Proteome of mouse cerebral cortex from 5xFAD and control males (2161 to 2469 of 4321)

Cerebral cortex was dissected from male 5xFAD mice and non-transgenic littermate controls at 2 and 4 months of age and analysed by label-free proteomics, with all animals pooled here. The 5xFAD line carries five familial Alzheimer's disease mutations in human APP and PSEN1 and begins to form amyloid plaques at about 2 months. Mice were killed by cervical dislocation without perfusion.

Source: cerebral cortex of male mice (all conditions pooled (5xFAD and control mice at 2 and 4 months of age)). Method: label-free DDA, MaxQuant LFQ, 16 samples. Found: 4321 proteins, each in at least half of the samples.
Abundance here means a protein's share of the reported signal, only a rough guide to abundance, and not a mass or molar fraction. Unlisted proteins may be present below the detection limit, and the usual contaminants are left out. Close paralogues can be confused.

Symbol	Description	Share (ppm)	Detected in
Gatd1	Glutamine amidotransferase-like class 1 domain-containing protein 1	38	16/16
Ralgapb	Ral GTPase-activating protein subunit beta	38	16/16
Apoa2	Apolipoprotein A-II	37	15/16
Luc7l2	Putative RNA-binding protein Luc7-like 2	37	16/16
Mcts1	Malignant T-cell-amplified sequence 1	37	16/16
Rasgrf1	Ras-specific guanine nucleotide-releasing factor 1	37	16/16
Atp9a	Probable phospholipid-transporting ATPase IIA	37	16/16
Elavl3	ELAV-like protein 3	37	16/16
Arglu1	Arginine and glutamate-rich protein 1	37	16/16
Prr36	Proline rich 36	37	16/16
Enpp6	Glycerophosphocholine cholinephosphodiesterase ENPP6	37	16/16
Rimbp2	RIMS-binding protein 2	37	16/16
Gfra2	GDNF family receptor alpha-2	37	16/16
Fmnl2	Formin-like protein 2	37	16/16
Fgg	Fibrinogen gamma chain	37	16/16
Itsn2	Intersectin-2	37	16/16
Mboat7	Membrane-bound acylglycerophosphatidylinositol O-acyltransferase MBOAT7	37	16/16
Llgl1	Lethal(2) giant larvae protein homolog 1	37	16/16
Eml2	Echinoderm microtubule-associated protein-like 2	37	16/16
Tomm22	Mitochondrial import receptor subunit TOM22 homolog	37	16/16
Fga	Fibrinogen alpha chain	37	16/16
Stim1	Stromal interaction molecule 1	36	16/16
Ppm1b	Protein phosphatase 1B	36	16/16
Celf4	CUGBP Elav-like family member 4	36	16/16
Dnajb4	DnaJ homolog subfamily B member 4	36	16/16
Armt1	Damage-control phosphatase ARMT1	36	16/16
Rplp1	Large ribosomal subunit protein P1	36	15/16
Ank2	Ankyrin-2	36	16/16
Pycr3	Pyrroline-5-carboxylate reductase 3	36	16/16
Jup	Junction plakoglobin	36	16/16
Snx4	Sorting nexin-4	36	16/16
Gmppb	Mannose-1-phosphate guanylyltransferase catalytic subunit beta	36	16/16
Acaca	Acetyl-CoA carboxylase 1	36	16/16
Ube2i	SUMO-conjugating enzyme UBC9	36	16/16
Reps1	RalBP1-associated Eps domain-containing protein 1	36	16/16
Eci2	Enoyl-CoA delta isomerase 2	36	16/16
Ist1	IST1 homolog	36	16/16
Pcdh9	Protocadherin 9	36	16/16
Tmem33	Transmembrane protein 33	36	16/16
Cyld	Ubiquitin carboxyl-terminal hydrolase CYLD	36	16/16
Asah1	Acid ceramidase	36	16/16
Nudt11/Nudt10	Diphosphoinositol polyphosphate phosphohydrolase 3-beta	36	16/16
Fry	Protein furry homolog	36	16/16
Wasl	Actin nucleation-promoting factor WASL	36	16/16
Cnot1	CCR4-NOT transcription complex subunit 1	36	16/16
Vps16	Vacuolar protein sorting-associated protein 16 homolog	36	16/16
Lrrc8a	Volume-regulated anion channel subunit LRRC8A	36	16/16
RO60	RNA-binding protein Ro60	36	16/16
Ephx2	Bifunctional epoxide hydrolase 2	36	16/16
Necab2	N-terminal EF-hand calcium-binding protein 2	36	16/16
Synpr	Synaptoporin	35	16/16
Pgbd5	PiggyBac transposable element-derived protein 5	35	16/16
Mesd	LRP chaperone MESD	35	16/16
Ccdc6	Coiled-coil domain-containing protein 6	35	16/16
Arpp21	cAMP-regulated phosphoprotein 21	35	16/16
Micos10	MICOS complex subunit Mic10	35	15/16
Grm7	Metabotropic glutamate receptor 7	35	16/16
Aldh3a2	Aldehyde dehydrogenase family 3 member A2	35	16/16
Plcxd3	PI-PLC X domain-containing protein 3	35	16/16
Carmil2	Capping protein, Arp2/3 and myosin-I linker protein 2	35	16/16
Iqsec3	IQ motif and SEC7 domain-containing protein 3	35	16/16
Mtnd1	NADH-ubiquinone oxidoreductase chain 1	35	16/16
Letmd1	LETM1 domain-containing protein 1	35	16/16
Manf	Mesencephalic astrocyte-derived neurotrophic factor	35	16/16
Fmn2	Formin-2	35	16/16
Faim2	Protein lifeguard 2	35	16/16
Mlec	Malectin	35	16/16
Gnpda1	Glucosamine-6-phosphate deaminase 1	35	16/16
Creld1	Protein disulfide isomerase Creld1	35	16/16
Slc25a51	Mitochondrial nicotinamide adenine dinucleotide transporter SLC25A51	35	16/16
Ppif	Peptidyl-prolyl cis-trans isomerase F, mitochondrial	35	16/16
Pef1	Peflin	35	16/16
Prpsap1	Phosphoribosyl pyrophosphate synthase-associated protein 1	35	16/16
Suclg2	Succinate--CoA ligase [GDP-forming] subunit beta, mitochondrial	35	16/16
Ube2k	Ubiquitin-conjugating enzyme E2 K	35	16/16
Slc7a8	Large neutral amino acids transporter small subunit 2	35	16/16
Rpl36	Large ribosomal subunit protein eL36	35	16/16
Adgrb3	Adhesion G protein-coupled receptor B3	35	16/16
Atg7	Ubiquitin-like modifier-activating enzyme ATG7	35	16/16
Bpgm	Bisphosphoglycerate mutase	35	16/16
Lman1	Protein ERGIC-53	35	16/16
Arl8a	ADP-ribosylation factor-like protein 8A	34	16/16
Pdpr	Pyruvate dehydrogenase phosphatase regulatory subunit, mitochondrial	34	16/16
Mien1	Migration and invasion enhancer 1	34	16/16
Pmpcb	Mitochondrial-processing peptidase subunit beta	34	16/16
Anxa2	Annexin A2	34	16/16
Bola2	BolA-like protein 2	34	16/16
Sec24b	SEC24 homolog B, COPII coat complex component	34	16/16
Stk24	Serine/threonine-protein kinase 24	34	16/16
Ufm1	Ubiquitin-fold modifier 1	34	16/16
Map2k2	Dual specificity mitogen-activated protein kinase kinase 2	34	16/16
Pgm3	Phosphoacetylglucosamine mutase	34	16/16
Aplp1	Amyloid beta precursor like protein 1	34	16/16
C2cd5	C2 domain-containing protein 5	34	16/16
Abcb1a	ATP-dependent translocase ABCB1	34	16/16
C3	Complement C3	34	16/16
Bltp3b	Bridge-like lipid transfer protein family member 3B	34	16/16
Macrod2	ADP-ribose glycohydrolase MACROD2	34	16/16
Fah	Fumarylacetoacetase	34	16/16
Itgb8	Integrin beta-8	34	16/16
Eml1	Echinoderm microtubule-associated protein-like 1	34	16/16
Lmo7	LIM domain only 7	34	16/16
Clcn3	H(+)/Cl(-) exchange transporter 3	34	16/16
Rps29	Small ribosomal subunit protein uS14	34	16/16
Tmem9b	Transmembrane protein 9B	33	16/16
Tsc22d1	TSC22 domain family protein 1	33	16/16
Abcb8	Mitochondrial potassium channel ATP-binding subunit	33	16/16
Mon2	Protein MON2 homolog	33	16/16
Abcd3	ATP-binding cassette sub-family D member 3	33	16/16
Tsfm	Elongation factor Ts, mitochondrial	33	16/16
Fbll1	RNA 2'-O-methyltransferase FBLL1	33	16/16
Snap29	Synaptosomal-associated protein 29	33	16/16
Rab4b	Ras-related protein Rab-4B	33	16/16
Taok2	Serine/threonine-protein kinase TAO2	33	16/16
Pdcd10	Programmed cell death protein 10	33	16/16
Lyrm4	LYR motif-containing protein 4	33	16/16
Cacna1b	Voltage-dependent N-type calcium channel subunit alpha-1B	33	16/16
Nrxn2	Neurexin-2	33	16/16
Nans	N-acetylneuraminate-9-phosphate synthase	33	16/16
Gabra2	Gamma-aminobutyric acid receptor subunit alpha-2	33	16/16
Hnrnpul1	Heterogeneous nuclear ribonucleoprotein U-like protein 1	33	16/16
Ptrh2	Peptidyl-tRNA hydrolase 2, mitochondrial	33	16/16
Snrpb2	U2 small nuclear ribonucleoprotein B''	33	16/16
Eif1/Eif1b	Eukaryotic translation initiation factor 1	33	16/16
Cavin1	Caveolae-associated protein 1	33	16/16
Ildr2	Immunoglobulin-like domain-containing receptor 2	33	16/16
Ephx1	Epoxide hydrolase 1	33	16/16
Acyp2	Acylphosphatase-2	33	16/16
Acbd6	Acyl-CoA-binding domain-containing protein 6	33	16/16
Rin1	Ras and Rab interactor 1	33	16/16
Rbm3	RNA-binding protein 3	33	16/16
Prmt5	Protein arginine N-methyltransferase 5	33	16/16
Cygb	Cytoglobin	33	16/16
Pnpo	Pyridoxine-5'-phosphate oxidase	32	16/16
Rasal2	RAS protein activator like 2	32	16/16
Camk2n1	Calcium/calmodulin-dependent protein kinase II inhibitor 1	32	15/16
Snta1	Alpha-1-syntrophin	32	16/16
Pde4d	3',5'-cyclic-AMP phosphodiesterase 4D	32	16/16
Reep2	Receptor expression-enhancing protein 2	32	16/16
Cdk14	Cyclin-dependent kinase 14	32	16/16
Wdr54	WD repeat-containing protein 54	32	16/16
Mast3	Microtubule-associated serine/threonine-protein kinase 3	32	16/16
Cdk18	Cyclin-dependent kinase 18	32	16/16
Vti1b	Vesicle transport through interaction with t-SNAREs homolog 1B	32	16/16
Plxnb2	Plexin-B2	32	16/16
Trappc9	Trafficking protein particle complex subunit 9	32	16/16
Isoc2a	Isochorismatase domain-containing protein 2A	32	16/16
Inpp5a	Inositol polyphosphate-5-phosphatase A	32	16/16
Slc20a2	Sodium-dependent phosphate transporter 2	32	16/16
Cbr4	3-oxoacyl-[acyl-carrier-protein] reductase	32	16/16
Mras	Ras-related protein M-Ras	32	16/16
Cul4a	Cullin-4A	32	16/16
Dvl3	Segment polarity protein dishevelled homolog DVL-3	32	9/16
Snx6	Sorting nexin-6	32	16/16
Fn3k	Fructosamine-3-kinase	32	16/16
Mprip	Myosin phosphatase Rho-interacting protein	32	16/16
Adprh	ADP-ribosylhydrolase ARH1	32	16/16
Ankfy1	Rabankyrin-5	32	16/16
Atg2b	Autophagy-related protein 2 homolog B	32	16/16
Crat	Carnitine O-acetyltransferase	32	16/16
Pbdc1	Protein PBDC1	32	15/16
Cops8	COP9 signalosome complex subunit 8	32	16/16
Map7	Ensconsin	32	16/16
Rpl38	Large ribosomal subunit protein eL38	32	15/16
Them4	Acyl-coenzyme A thioesterase THEM4	31	16/16
Ado	2-aminoethanethiol dioxygenase	31	16/16
Sord	Sorbitol dehydrogenase	31	16/16
Apba2	Amyloid-beta A4 precursor protein-binding family A member 2	31	16/16
Nudt21	Cleavage and polyadenylation specificity factor subunit 5	31	16/16
Trim46	Tripartite motif-containing protein 46	31	16/16
Clpb	Mitochondrial disaggregase	31	16/16
Coasy	Bifunctional coenzyme A synthase	31	16/16
Nme3	Nucleoside diphosphate kinase 3	31	16/16
Dgkg	Diacylglycerol kinase gamma	31	16/16
Inf2	Inverted formin-2	31	16/16
S100a13	Protein S100-A13	31	16/16
Gpc4	Glypican-4	31	16/16
Bcap29	B-cell receptor-associated protein 29	31	16/16
Lamtor3	Ragulator complex protein LAMTOR3	31	16/16
Pdxdc1	Pyridoxal-dependent decarboxylase domain-containing protein 1	31	16/16
Them6	Protein THEM6	31	16/16
Mpc1	Mitochondrial pyruvate carrier 1	31	16/16
Metap2	Methionine aminopeptidase 2	31	16/16
Nudt2	Bis(5'-nucleosyl)-tetraphosphatase [asymmetrical]	31	16/16
Micu3	Calcium uptake protein 3, mitochondrial	31	16/16
Bri3bp	BRI3-binding protein	31	16/16
Slc25a20	Mitochondrial carnitine/acylcarnitine carrier protein	31	16/16
Pdpk1	3-phosphoinositide-dependent protein kinase 1	31	16/16
Arc	Activity-regulated cytoskeleton-associated protein	31	16/16
Braf	Serine/threonine-protein kinase B-raf	31	16/16
Pfdn5	Prefoldin subunit 5	31	16/16
Fhl2	Four and a half LIM domains protein 2	31	16/16
Usp46	Ubiquitin carboxyl-terminal hydrolase 46	31	16/16
Ptges2	Prostaglandin E synthase 2	31	16/16
Lypla1	Acyl-protein thioesterase 1	30	16/16
Wdr82	WD repeat-containing protein 82	30	16/16
Pik3r4	Phosphoinositide 3-kinase regulatory subunit 4	30	16/16
Limd2	LIM domain-containing protein 2	30	16/16
Idi1	Isopentenyl-diphosphate Delta-isomerase 1	30	16/16
Cp	Ceruloplasmin	30	16/16
Dnaja4	DnaJ homolog subfamily A member 4	30	16/16
Hsd17b11	Estradiol 17-beta-dehydrogenase 11	30	16/16
Tf	Serotransferrin	30	16/16
Pam16	Mitochondrial import inner membrane translocase subunit TIM16	30	16/16
Rpa1	Replication protein A 70 kDa DNA-binding subunit	30	14/16
Fyn	Tyrosine-protein kinase Fyn	30	16/16
Dctn6	Dynactin subunit 6	30	16/16
Sgsm1	Small G protein signaling modulator 1	30	16/16
Ncoa5	Nuclear receptor coactivator 5	30	16/16
Sar1b	Small COPII coat GTPase SAR1B	30	16/16
Mrtfb	Myocardin-related transcription factor B	30	16/16
Sst	Somatostatin	30	15/16
Spg7	Mitochondrial inner membrane m-AAA protease component paraplegin	30	16/16
Atxn2	Ataxin-2	30	16/16
Hecw2	E3 ubiquitin-protein ligase HECW2	30	16/16
Tacc1	Transforming acidic coiled-coil-containing protein 1	30	16/16
Dab2ip	Disabled homolog 2-interacting protein	30	16/16
Prrc2a	Protein PRRC2A	30	16/16
Ppp6r2	Serine/threonine-protein phosphatase 6 regulatory subunit 2	30	16/16
Shmt2	Serine hydroxymethyltransferase, mitochondrial	30	16/16
Hpx	Hemopexin	30	16/16
Aifm3	Apoptosis-inducing factor 3	30	16/16
Ubl4a	Ubiquitin-like protein 4A	29	16/16
Mtfp1	Mitochondrial fission process protein 1	29	16/16
Ppm1g	Protein phosphatase 1G	29	16/16
Nfu1	NFU1 iron-sulfur cluster scaffold homolog, mitochondrial	29	16/16
Nrdc	Nardilysin	29	16/16
Fam171b	Protein FAM171B	29	16/16
Flrt2	Leucine-rich repeat transmembrane protein FLRT2	29	14/16
Ampd3	AMP deaminase 3	29	16/16
Trappc10	Trafficking protein particle complex subunit 10	29	16/16
Hip1	Huntingtin-interacting protein 1	29	16/16
Ndel1	Nuclear distribution protein nudE-like 1	29	16/16
Mt2	Metallothionein-2	29	16/16
Prrt1	Proline-rich transmembrane protein 1	29	16/16
Trappc6b	Trafficking protein particle complex subunit 6B	29	16/16
Robo2	Roundabout homolog 2	29	16/16
Trp53i11	Tumor protein p53-inducible protein 11	29	16/16
Ssr4	Translocon-associated protein subunit delta	29	16/16
Nup93	Nuclear pore complex protein Nup93	29	16/16
Kifap3	Kinesin-associated protein 3	29	16/16
Gucy1a1	Guanylate cyclase soluble subunit alpha-1	29	16/16
Chmp3	Charged multivesicular body protein 3	29	16/16
Slc25a27	Mitochondrial uncoupling protein 4	29	16/16
Efl1	Elongation factor-like GTPase 1	29	16/16
Paip1	Polyadenylate-binding protein-interacting protein 1	29	16/16
Tcea1	Transcription elongation factor A protein 1	29	16/16
Gpx1	Glutathione peroxidase 1	29	16/16
Rgs7bp	Regulator of G-protein signaling 7-binding protein	29	15/16
Arf4	ADP-ribosylation factor 4	29	16/16
Osbpl8	Oxysterol-binding protein-related protein 8	29	16/16
Ephb2	Ephrin type-B receptor 2	29	16/16
Crip1	Cysteine-rich protein 1	29	16/16
Q8C3W1	Uncharacterized protein C1orf198 homolog	29	16/16
Rab39b	Ras-related protein Rab-39B	29	16/16
Rab15	Ras-related protein Rab-15	29	16/16
Slmap	Sarcolemmal membrane-associated protein	29	16/16
Rasa3	Ras GTPase-activating protein 3	29	16/16
Ctnna1	Catenin alpha-1	29	16/16
Pabpc4	Polyadenylate-binding protein	29	16/16
Ddah2	Putative hydrolase DDAH2	29	16/16
Oscp1	Protein OSCP1	28	16/16
Ccdc136	Coiled-coil domain-containing protein 136	28	16/16
Ccny	Cyclin-Y	28	16/16
Bag5	BAG family molecular chaperone regulator 5	28	16/16
Gstk1	Glutathione S-transferase kappa 1	28	16/16
Snrpf	Small nuclear ribonucleoprotein F	28	16/16
Cmbl	Carboxymethylenebutenolidase homolog	28	16/16
Pitpnb	Phosphatidylinositol transfer protein beta isoform	28	16/16
Cdh11	Cadherin-11	28	16/16
L2hgdh	L-2-hydroxyglutarate dehydrogenase, mitochondrial	28	16/16
Fkbp5	Peptidyl-prolyl cis-trans isomerase FKBP5	28	16/16
Bub3	Mitotic checkpoint protein BUB3	28	16/16
Rab2b	Ras-related protein Rab-2B	28	16/16
Ewsr1	RNA-binding protein EWS	28	16/16
Hdac2	Histone deacetylase 2	28	16/16
Cnn3	Calponin-3	28	16/16
Srp68	Signal recognition particle subunit SRP68	28	16/16
Chd4	Chromodomain-helicase-DNA-binding protein 4	28	16/16
Cisd3	CDGSH iron-sulfur domain-containing protein 3, mitochondrial	28	16/16
Rras	Ras-related protein R-Ras	28	16/16
Cmpk2	UMP-CMP kinase 2, mitochondrial	28	16/16
Fbl	rRNA 2'-O-methyltransferase fibrillarin	28	16/16
Gclm	Glutamate--cysteine ligase regulatory subunit	28	16/16
Eif3m	Eukaryotic translation initiation factor 3 subunit M	28	16/16
Kcna2	Potassium voltage-gated channel subfamily A member 2	28	16/16
Rcc2	Protein RCC2	28	16/16
Tars3	Threonine--tRNA ligase 2, cytoplasmic	28	16/16
Prodh	Proline dehydrogenase 1, mitochondrial	28	16/16
Eif5b	Eukaryotic translation initiation factor 5B	28	16/16
Arhgap23	Rho GTPase-activating protein 23	28	16/16
Cpsf6	Cleavage and polyadenylation specificity factor subunit 6	28	16/16
Rbfox3	RNA binding protein fox-1 homolog 3	28	16/16
Ecpas	Proteasome adapter and scaffold protein ECM29	28	16/16
Tomm20	Mitochondrial import receptor subunit TOM20 homolog	28	15/16
Vta1	Vacuolar protein sorting-associated protein VTA1 homolog	28	16/16
Sf3a2	Splicing factor 3A subunit 2	28	16/16
Plekha5	Pleckstrin homology domain containing, family A member 5	28	16/16
Slc4a1	Band 3 anion transport protein	27	16/16
Nell2	Protein kinase C-binding protein NELL2	27	16/16
Synj2bp	Synaptojanin-2-binding protein	27	16/16
Opa3	Optic atrophy 3 protein homolog	27	16/16
Map2k6	Dual specificity mitogen-activated protein kinase kinase 6	27	16/16
Tsr2	Pre-rRNA-processing protein TSR2 homolog	27	16/16
Csnk1a1	Casein kinase I isoform alpha	27	16/16
Carm1	Histone-arginine methyltransferase CARM1	27	16/16
Acss2	Acetyl-coenzyme A synthetase, cytoplasmic	27	16/16
Wipi2	WD repeat domain phosphoinositide-interacting protein 2	27	16/16
Nmt2	Glycylpeptide N-tetradecanoyltransferase 2	27	16/16